A0A0D5ZY64, IgE L chain kappa, Mus musculus

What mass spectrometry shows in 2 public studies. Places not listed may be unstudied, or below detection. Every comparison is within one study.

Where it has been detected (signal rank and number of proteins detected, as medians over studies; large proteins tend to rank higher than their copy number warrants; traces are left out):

  posterior presomitic mesoderm; rank 4800 of 7400 (1 study)

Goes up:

  TLR9 ligand added vs none, in wild-type B cells stimulated with anti-IgM and anti-CD40 [splenic CD23+ B cells from mice, purified and stimulated in vitro]: 1.5x (n=4)
  TLR9 ligand added vs none, in Rock1 knockout B cells stimulated with anti-IgM and anti-CD40 [splenic CD23+ B cells from mice, purified and stimulated in vitro]: 1.3x (n=4)